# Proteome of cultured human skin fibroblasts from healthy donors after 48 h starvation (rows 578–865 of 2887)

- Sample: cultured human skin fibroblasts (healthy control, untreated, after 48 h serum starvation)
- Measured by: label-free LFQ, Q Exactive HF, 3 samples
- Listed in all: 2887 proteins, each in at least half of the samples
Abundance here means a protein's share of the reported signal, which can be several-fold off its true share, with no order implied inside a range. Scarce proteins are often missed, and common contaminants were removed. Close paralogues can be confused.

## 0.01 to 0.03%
- ATP-binding cassette sub-family E member 1 (ABCE1)
- 3-ketoacyl-CoA thiolase, peroxisomal (ACAA1)
- Cytoplasmic aconitate hydratase (ACO1)
- Acyl-coenzyme A thioesterase 1 (ACOT1)
- Acyl-coenzyme A thioesterase 9, mitochondrial (ACOT9)
- Peroxisomal acyl-coenzyme A oxidase 1 (ACOX1)
- Long-chain-fatty-acid--CoA ligase 4 (ACSL4)
- Gamma-adducin (ADD3)
- All-trans-retinol dehydrogenase [NAD(+)] ADH1B (ADH1B/ADH1A)
- Aldo-keto reductase family 1 member C3 (AKR1C3)
- Aflatoxin B1 aldehyde reductase member 2 (AKR7A2)
- Aldehyde dehydrogenase X, mitochondrial (ALDH1B1)
- Aldehyde dehydrogenase, mitochondrial (ALDH2)
- Aldehyde dehydrogenase family 3 member A2 (ALDH3A2)
- Annexin A11 (ANXA11)
- Annexin A7 (ANXA7)
- AP-2 complex subunit alpha-2 (AP2A2)
- AP-2 complex subunit mu (AP2M1)
- AP-3 complex subunit beta-1 (AP3B1)
- Apolipoprotein L2 (APOL2)
- DCC-interacting protein 13-beta (APPL2)
- Adenine phosphoribosyltransferase (APRT)
- ADP-ribosylation factor-like protein 1 (ARL1)
- ATPase family AAA domain-containing protein 3A (ATAD3A)
- ATP synthase F(0) complex subunit f, mitochondrial (ATP5MF)
- ATP synthase F(0) complex subunit g, mitochondrial (ATP5MG)
- V-type proton ATPase subunit E 1 (ATP6V1E1)
- V-type proton ATPase subunit H (ATP6V1H)
- Beta-2-microglobulin (B2M)
- BAG family molecular chaperone regulator 2 (BAG2)
- Basigin (BSG)
- F-actin-capping protein subunit alpha-2 (CAPZA2)
- Calpastatin (CAST)
- Coiled-coil domain-containing protein 80 (CCDC80)
- Cell division control protein 42 homolog (CDC42)
- Creatine kinase B-type (CKB)
- Cytosolic non-specific dipeptidase (CNDP2)
- Collagen alpha-1(XIV) chain (COL14A1)
- Catechol O-methyltransferase (COMT)
- Coatomer subunit epsilon (COPE)
- COP9 signalosome complex subunit 4 (COPS4)
- Coatomer subunit zeta-1 (COPZ1)
- Coronin-1B (CORO1B)
- Coactosin-like protein (COTL1)
- Cytochrome c oxidase subunit 6C (COX6C)
- Copine-1 (CPNE1)
- Carnitine O-palmitoyltransferase 1, liver isoform (CPT1A)
- Cartilage-associated protein (CRTAP)
- Quinone oxidoreductase (CRYZ)
- Exportin-2 (CSE1L)
- Catenin beta-1 (CTNNB1)
- Protein CutA (CUTA)
- Cytochrome b5 (CYB5A)
- Cytoplasmic FMR1-interacting protein 1 (CYFIP1)
- Cytochrome P450 1B1 (CYP1B1)
- Aspartate--tRNA ligase, cytoplasmic (DARS1)
- Drebrin (DBN1)
- Drebrin-like protein (DBNL)
- Decorin (DCN)
- Dynactin subunit 2 (DCTN2)
- N(G),N(G)-dimethylarginine dimethylaminohydrolase 1 (DDAH1)
- Putative hydrolase DDAH2 (DDAH2)
- DNA damage-binding protein 1 (DDB1)
- 2,4-dienoyl-CoA reductase [(3E)-enoyl-CoA-producing], mitochondrial (DECR1)
- DnaJ homolog subfamily C member 13 (DNAJC13)
- DnaJ homolog subfamily C member 3 (DNAJC3)
- Dynamin-1-like protein (DNM1L)
- Dynamin-2 (DNM2)
- Dipeptidyl peptidase 3 (DPP3)
- Cytoplasmic dynein 1 intermediate chain 2 (DYNC1I2)
- Cytoplasmic dynein 1 light intermediate chain 2 (DYNC1LI2)
- Delta(3,5)-Delta(2,4)-dienoyl-CoA isomerase, mitochondrial (ECH1)
- Enoyl-CoA hydratase, mitochondrial (ECHS1)
- Eukaryotic translation initiation factor 2 subunit 3 (EIF2S3/EIF2S3B)
- Eukaryotic translation initiation factor 3 subunit B (EIF3B)
- Eukaryotic translation initiation factor 3 subunit C (EIF3C/EIF3CL)
- Eukaryotic translation initiation factor 3 subunit I (EIF3I)
- Eukaryotic translation initiation factor 4 gamma 1 (EIF4G1)
- Emerin (EMD)
- Band 4.1-like protein 2 (EPB41L2)
- Endoplasmic reticulum-Golgi intermediate compartment protein 1 (ERGIC1)
- Erlin-1 (ERLIN1)
- ERO1-like protein alpha (ERO1A)
- Extended synaptotagmin-2 (ESYT2)
- Eukaryotic peptide chain release factor subunit 1 (ETF1)
- Electron transfer flavoprotein subunit beta (ETFB)
- Ezrin (EZR)
- FAS-associated factor 2 (FAF2)
- Protein NOXP20 (FAM114A1)
- NADPH:adrenodoxin oxidoreductase, mitochondrial (FDXR)
- Mitochondrial fission 1 protein (FIS1)
- RNA-binding protein FUS (FUS)
- Ras GTPase-activating protein-binding protein 1 (G3BP1)
- Rab GDP dissociation inhibitor alpha (GDI1)
- Glutamine--fructose-6-phosphate aminotransferase [isomerizing] 1 (GFPT1)
- Golgi-associated plant pathogenesis-related protein 1 (GLIPR2)
- Glutaminase kidney isoform, mitochondrial (GLS)
- Guanine nucleotide-binding protein G(s) subunit alpha isoforms XLas (GNAS)
- Guanine nucleotide-binding protein G(I)/G(S)/G(T) subunit beta-2 (Gnb2)
- Aspartate aminotransferase, cytoplasmic (GOT1)
- Glycerol-3-phosphate dehydrogenase, mitochondrial (GPD2)
- Glyoxylate reductase/hydroxypyruvate reductase (GRHPR)
- Glutathione S-transferase Mu 2 (GSTM2)
- Glutathione S-transferase Mu 3 (GSTM3)
- Histone H3.2 (H3C15/H3-4/H3-3A/…)
- Very-long-chain (3R)-3-hydroxyacyl-CoA dehydratase 3 (HACD3)
- Hepatoma-derived growth factor (HDGF)
- Heme-binding protein 1 (HEBP1)
- HLA class I histocompatibility antigen, B alpha chain (HLA-B)
- Heme oxygenase 1 (HMOX1)
- Heterogeneous nuclear ribonucleoprotein A3 (HNRNPA3)
- Heterogeneous nuclear ribonucleoprotein F (HNRNPF)
- Heterogeneous nuclear ribonucleoprotein L (HNRNPL)
- Heterogeneous nuclear ribonucleoprotein U-like protein 2 (HNRNPUL2)
- Hydroxysteroid dehydrogenase-like protein 2 (HSDL2)
- Isoleucine--tRNA ligase, cytoplasmic (IARS1)
- Isoleucine--tRNA ligase, mitochondrial (IARS2)
- Isocitrate dehydrogenase [NAD] subunit alpha, mitochondrial (IDH3A)
- Gamma-interferon-inducible protein 16 (IFI16)
- Interferon-induced protein with tetratricopeptide repeats 3 (IFIT3)
- Interleukin enhancer-binding factor 3 (ILF3)
- Scaffold protein ILK (ILK)
- Inosine-5'-monophosphate dehydrogenase 2 (IMPDH2)
- Inverted formin-2 (INF2)
- Importin-7 (Ipo7)
- Ubiquitin-like protein ISG15 (ISG15)
- Integrin alpha-5 (ITGA5)
- Integrin beta-5 (ITGB5)
- Isovaleryl-CoA dehydrogenase, mitochondrial (IVD)
- KN motif and ankyrin repeat domain-containing protein 2 (KANK2)
- KH domain-containing, RNA-binding, signal transduction-associated protein 1 (KHDRBS1)
- Kinesin light chain 1 (KLC1)
- Importin subunit alpha-3 (KPNA4)
- Serine beta-lactamase-like protein LACTB, mitochondrial (LACTB)
- Lysosome-associated membrane glycoprotein 2 (LAMP2)
- Ragulator complex protein LAMTOR1 (LAMTOR1)
- LIM domain only protein 7 (LMO7)
- Alpha-2-macroglobulin receptor-associated protein (LRPAP1)
- Leucine-rich repeat-containing protein 15 (LRRC15)
- Lanosterol synthase (LSS)
- Leukotriene A-4 hydrolase (LTA4H)
- Microtubule-associated protein 1A (MAP1A)
- Dual specificity mitogen-activated protein kinase kinase 2 (MAP2K2)
- Microtubule-associated protein RP/EB family member 1 (MAPRE1)
- Glutathione S-transferase 3, mitochondrial (MGST3)
- Macrophage migration inhibitory factor (MIF)
- GATOR2 complex protein MIOS (MIOS)
- Malectin (MLEC)
- Mannosyl-oligosaccharide glucosidase (MOGS)
- Mitochondrial carrier homolog 2 (MTCH2)
- Myosin-14 (MYH14)
- Nascent polypeptide-associated complex subunit alpha, muscle-specific form (NACA)
- N-acetyl-D-glucosamine kinase (NAGK)
- Nucleosome assembly protein 1-like 4 (NAP1L4)
- Alpha-soluble NSF attachment protein (NAPA)
- Protein NDRG1 (NDRG1)
- NADH dehydrogenase [ubiquinone] 1 alpha subcomplex subunit 10, mitochondrial (NDUFA10)
- NADH dehydrogenase [ubiquinone] 1 alpha subcomplex subunit 5 (NDUFA5)
- NADH dehydrogenase [ubiquinone] 1 alpha subcomplex subunit 9, mitochondrial (NDUFA9)
- NADH dehydrogenase [ubiquinone] iron-sulfur protein 3, mitochondrial (NDUFS3)
- Nucleoside diphosphate kinase A (NME1)
- Glycylpeptide N-tetradecanoyltransferase 1 (NMT1)
- BOS complex subunit NOMO1 (NOMO1)
- Nucleobindin-1 (NUCB1)
- Nucleobindin-2 (NUCB2)
- Obg-like ATPase 1 (OLA1)
- Dynamin-like GTPase OPA1, mitochondrial (OPA1)
- Ubiquitin thioesterase OTUB1 (OTUB1)
- Succinyl-CoA:3-ketoacid coenzyme A transferase 1, mitochondrial (OXCT1)
- Proliferation-associated protein 2G4 (PA2G4)
- Platelet-activating factor acetylhydrolase IB subunit alpha2 (PAFAH1B2)
- PALM2-AKAP2 fusion protein (PALM2AKAP2)
- Alpha-parvin (PARVA)
- Programmed cell death protein 6 (PDCD6)
- Pyruvate dehydrogenase E1 component subunit alpha, somatic form, mitochondrial (PDHA1)
- Pyruvate dehydrogenase E1 component subunit beta, mitochondrial (PDHB)
- Pyridoxal kinase (PDXK)
- ATP-dependent 6-phosphofructokinase, liver type (PFKL)
- Profilin-2 (PFN2)
- 6-phosphogluconolactonase (PGLS)
- Phosphoacetylglucosamine mutase (PGM3)
- 14 kDa phosphohistidine phosphatase (PHPT1)
- Phosphatidylinositol-binding clathrin assembly protein (PICALM)
- Presequence protease, mitochondrial (PITRM1)
- Putative phospholipase B-like 2 (PLBD2)
- 1-phosphatidylinositol 4,5-bisphosphate phosphodiesterase delta-1 (PLCD1)
- Multifunctional procollagen lysine hydroxylase and glycosyltransferase LH3 (PLOD3)
- Plexin-B2 (PLXNB2)
- Protein PML (PML)
- NADPH--cytochrome P450 reductase (POR)
- Inorganic pyrophosphatase (PPA1)
- Protein phosphatase 1 regulatory subunit 12A (PPP1R12A)
- Protein phosphatase 1 regulatory subunit 7 (PPP1R7)
- Lysosomal Pro-X carboxypeptidase (PRCP)
- cAMP-dependent protein kinase type I-alpha regulatory subunit (PRKAR1A)
- cAMP-dependent protein kinase type II-alpha regulatory subunit (PRKAR2A)
- Ribose-phosphate pyrophosphokinase 1 (PRPS1)
- Proteasome subunit alpha type-6 (PSMA6)
- Proteasome subunit beta type-2 (PSMB2)
- Proteasome subunit beta type-5 (PSMB5)
- Proteasome subunit beta type-6 (PSMB6)
- 26S proteasome regulatory subunit 6A (PSMC3)
- 26S proteasome non-ATPase regulatory subunit 12 (PSMD12)
- 26S proteasome non-ATPase regulatory subunit 13 (PSMD13)
- 26S proteasome non-ATPase regulatory subunit 14 (PSMD14)
- 26S proteasome non-ATPase regulatory subunit 7 (PSMD7)
- Inactive tyrosine-protein kinase 7 (PTK7)
- Prothymosin alpha (PTMA)
- Glycogen phosphorylase, liver form (PYGL)
- Ras-related protein Ral-B (RALB)
- RNA-binding protein 3 (RBM3)
- Radixin (RDX)
- Rho-related GTP-binding protein RhoG (RHOG)
- Aminopeptidase B (RNPEP)
- Large ribosomal subunit protein uL11 (RPL12)
- Large ribosomal subunit protein eL14 (RPL14)
- Large ribosomal subunit protein uL24 (RPL26)
- Large ribosomal subunit protein uL15 (RPL27A)
- Large ribosomal subunit protein eL28 (RPL28)
- Large ribosomal subunit protein eL29 (RPL29)
- Large ribosomal subunit protein eL31 (RPL31)
- Large ribosomal subunit protein uL29 (RPL35)
- Large ribosomal subunit protein eL33 (RPL35A)
- Small ribosomal subunit protein eS10 (RPS10)
- Small ribosomal subunit protein uS8 (RPS15A)
- Small ribosomal subunit protein uS10 (RPS20)
- Small ribosomal subunit protein eS24 (RPS24)
- Small ribosomal subunit protein eS25 (RPS25)
- Small ribosomal subunit protein eS28 (RPS28)
- Ras-related protein R-Ras2 (RRAS2)
- RNA transcription, translation and transport factor protein (RTRAF)
- RuvB-like 1 (RUVBL1)
- Protein S100-A13 (S100A13)
- Saccharopine dehydrogenase-like oxidoreductase (SCCPDH)
- Sec1 family domain-containing protein 1 (SCFD1)
- Succinate dehydrogenase [ubiquinone] iron-sulfur subunit, mitochondrial (SDHB)
- Protein transport protein Sec61 subunit alpha isoform 1 (SEC61A1)
- SERPINE1 mRNA-binding protein 1 (SERBP1)
- Plasminogen activator inhibitor 2 (SERPINB2)
- Sideroflexin-1 (SFXN1)
- Adapter SH3BGRL (SH3BGRL)
- Tricarboxylate transport protein, mitochondrial (SLC25A1)
- Electrogenic aspartate/glutamate antiporter SLC25A12, mitochondrial (SLC25A12)
- ADP/ATP translocase 2 (Slc25a5)
- Zinc transporter SLC39A7 (SLC39A7)
- Amino acid transporter heavy chain SLC3A2 (SLC3A2)
- Sorting nexin-1 (SNX1)
- Sorting nexin-6 (SNX6)
- Signal peptidase complex subunit 2 (SPCS2)
- Serine/arginine-rich splicing factor 3 (SRSF3)
- Lupus La protein (SSB)
- Single-stranded DNA-binding protein, mitochondrial (SSBP1)
- Translocon-associated protein subunit alpha (SSR1)
- Translocon-associated protein subunit delta (SSR4)
- Hsc70-interacting protein (ST13/ST13P5/ST13P4)
- Signal transducer and activator of transcription 3 (STAT3)
- Syntaxin-4 (STX4)
- Syntaxin-7 (STX7)
- Activated RNA polymerase II transcriptional coactivator p15 (SUB1)
- Succinate--CoA ligase [GDP-forming] subunit beta, mitochondrial (SUCLG2)
- Switch-associated protein 70 (SWAP70)
- Threonine--tRNA ligase 1, cytoplasmic (TARS1)
- Tubulin-specific chaperone A (TBCA)
- V-type proton ATPase 116 kDa subunit a 3 (TCIRG1)
- Protein TFG (TFG)
- Transferrin receptor protein 1 (TFRC)
- Thrombospondin-1 (THBS1)
- Thy-1 membrane glycoprotein (THY1)
- Transmembrane emp24 domain-containing protein 2 (TMED2)
- Transmembrane emp24 domain-containing protein 9 (TMED9)
- Tropomodulin-3 (TMOD3)
- Lamina-associated polypeptide 2, isoforms beta/gamma (TMPO)
- Protein disulfide-isomerase TMX3 (TMX3)
- Transportin-1 (TNPO1)
- Mitochondrial import receptor subunit TOM70 (TOMM70)
- Torsin-1A-interacting protein 1 (TOR1AIP1)
- Translationally-controlled tumor protein (TPT1)
- E3 ubiquitin/ISG15 ligase TRIM25 (TRIM25)
- Thymidine phosphorylase (TYMP)
- Splicing factor U2AF 65 kDa subunit (U2af2)
- Ubiquitin-conjugating enzyme E2 L3 (UBE2L3)
- Ubiquitin-conjugating enzyme E2 variant 1 (UBE2V1)
- Cytochrome b-c1 complex subunit Rieske, mitochondrial (UQCRFS1/UQCRFS1P1)
- Ubiquitin carboxyl-terminal hydrolase 14 (USP14)
- Vesicle-associated membrane protein-associated protein A (VAPA)
- Non-selective voltage-gated ion channel VDAC3 (VDAC3)
- Vacuolar protein sorting-associated protein 26A (VPS26A)
- Exportin-1 (XPO1)